# 5-methyltetrahydropteroyltriglutamate--homocysteine methyltransferase (metE) in Escherichia coli

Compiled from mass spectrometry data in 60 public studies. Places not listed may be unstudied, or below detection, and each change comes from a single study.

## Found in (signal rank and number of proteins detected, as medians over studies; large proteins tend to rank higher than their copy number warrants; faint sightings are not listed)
• biofilm (Proteus mirabilis with Escherichia coli): rank 170 of 5300 (1 study)
• cultured cells (Escherichia coli with Eggerthella lenta): rank 110 of 1300 (1 study)
• biofilm (Proteus mirabilis with Escherichia coli with Enterococcus faecalis): rank 300 of 5700 (1 study)
• cultured cells (Escherichia coli with Piromyces finnis): rank 170 of 1600 (1 study)
• cultured cells: rank 190 of 1600 (52 studies, middle half 27 to 820)
• biofilm: rank 1100 of 2400 (1 study)
• cultured cells (Escherichia coli with Escherichia phage hildybeyeler): rank 1100 of 2400 (1 study)
• cultured cells (Escherichia coli with Escherichia virus T7): rank 1500 of 2700 (1 study)

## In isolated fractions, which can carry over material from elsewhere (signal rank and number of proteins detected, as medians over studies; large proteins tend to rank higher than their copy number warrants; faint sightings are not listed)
• cultured cells, soluble fraction: rank 6 of 2100 (1 study)
• cultured cells, protein aggregates: rank 9 of 2400 (1 study)
• culture medium (Escherichia phage lambda with Escherichia coli): rank 9 of 1500 (1 study)
• cultured cells, OOPS interphase: rank 58 of 1100 (1 study)
• cultured cells, membranes: rank 100 of 1300 (1 study)
• cultured cells, insoluble fraction: rank 170 of 2100 (1 study)

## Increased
• Escherichia coli W3110 Δrha cells carrying a rhamnose-inducible expression vector, grown in LB | periplasmic hGH production (Hbp signal peptide) vs empty vector | 1.7x (n=3)
• Escherichia coli W3110 Δrha cells carrying a rhamnose-inducible expression vector, grown in LB | periplasmic hGH production (OmpA signal peptide) vs empty vector | 1.6x (n=3)
• Escherichia coli K12 cells recovered from titanium discs after 24 h | nanopillar surface NW-850-5 vs smooth titanium control surface | 2.3x (n=3)
• uropathogenic Escherichia coli CFT073 cells grown in MOPS glucose minimal medium | aerobic vs anaerobic growth, wild type | 1.8x (n=3)
• Escherichia coli K-12 MG1655 cells grown in MOPS glucose minimal medium | aerobic vs anaerobic growth, wild type | 2x (n=3)
• Escherichia coli K-12 DH5α cells grown in M9LB medium | early stationary phase vs exponential phase | 4.3x (n=3)
• OOPS interphase (protein-RNA adducts) from UV-cross-linked Escherichia coli K-12 DH5α cells grown in M9LB medium | early stationary phase vs exponential phase | 4.2x (n=3)
• OOPS interphase (protein-RNA adducts) from UV-cross-linked Escherichia coli cells | RNase digestion vs no RNase | 1.8x (n=4)
• Escherichia coli K-12 MG1655 cells grown in Gutnick minimal medium and nitrogen-starved for 24 h | hfq deletion vs wild type | 1.8x (n=3)
• Escherichia coli ATCC 25922 grown to early stationary phase in Mueller-Hinton broth | nitroxoline-resistant mutant M1 vs wild type | 1.8x (n=4)
• Escherichia coli BW25113 cells grown anaerobically in LB with nitrate | 2,2'-dipyridyl (iron chelation) vs no chelator, in tusA deletion | 2.7x (n=3)
• Escherichia coli K-12 MG1655 cultures in minimal medium | 0.45 mM glyphosate from start (chronic) vs vehicle control | 2x (n=3)
• Escherichia coli K-12 MG1655 cultures in minimal medium | 0.95 mM glyphosate from start (chronic) vs vehicle control | 1.6x (n=3)
• engineered formatotrophic Escherichia coli K4 strains carrying the mevalonate pathway plasmid | evolved K4Me2 vs K4e parental strain, during mevalonate production | 1.9x (n=4)

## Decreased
• Escherichia coli MG1655 cultures | CP4-57 prophage deletion vs wild type, mid-log in LB | 2x (n=3)
• Escherichia coli MG1655 cultures | ssrA deletion vs wild type, mid-log in LB | 1.9x (n=3)
• Escherichia coli K-12 cells | editing-deficient IleRS vs wild-type IleRS, both with clpB deletion and valine added | 2.9x (n=4)
• Escherichia coli K-12 cells | editing-deficient IleRS vs wild-type IleRS, both with clpB deletion and norvaline added | 2.8x (n=4)
• Escherichia coli K-12 cells | valine added vs no addition, editing-deficient IleRS with clpB deletion | 2.7x (n=4)
• Escherichia coli K-12 cells | valine added vs no addition, editing-deficient IleRS | 2.8x (n=4)
• Escherichia coli clinical strain MS14387 cells | human serum vs RPMI medium, 2 h | 2.2x (n=6)
• Escherichia coli MG1655 cultures grown to mid-log phase | relA spoT double mutant vs wild type | quantified only in wild type (n=3)
• Escherichia coli K-12 DH5α cells grown in M9LB medium | exponential phase vs lag phase | 2.6x (n=3)
• Escherichia coli K-12 MG1655 cells grown in Gutnick minimal medium and nitrogen-starved for 24 h | sdsR deletion vs wild type | 3.4x (n=3)
• Escherichia coli ATCC 25922 grown to early stationary phase in Mueller-Hinton broth | nitroxoline-resistant mutant M7 vs wild type | 1.7x (n=4)
• Escherichia coli ATCC 25922 grown to early stationary phase in Mueller-Hinton broth | nitroxoline-resistant mutant M10 vs wild type | quantified only in wild type (n=4)
• Escherichia coli K-12 MG1655 cultures | 5x rnpA49 amplification vs rnpA49 parent, both at 40 C | 1.5x (n=2)
• Escherichia coli BW25113 cells grown anaerobically in LB with nitrate | tusA deletion vs wild type | 1.8x (n=3)
• Escherichia coli BW25113 cells grown anaerobically in LB with nitrate | mnmA deletion vs wild type | 2.3x (n=3)
• Escherichia coli BW25113 cells grown in M9 minimal medium | glucose plus casamino acids vs glucose only, wild type | 94x (n=3)
• Escherichia coli BW25113 cells grown in M9 minimal medium | glucose plus casamino acids vs glucose only, argR deletion | 81x (n=3)
• Escherichia coli cells grown in M9 minimal medium | glucose plus casamino acids vs glucose only, strain LY177 | 21x (n=3)

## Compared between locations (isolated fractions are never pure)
• Escherichia coli cultured cells | outer membrane vesicles vs parent whole bacteria | 4.4x lower (n=3)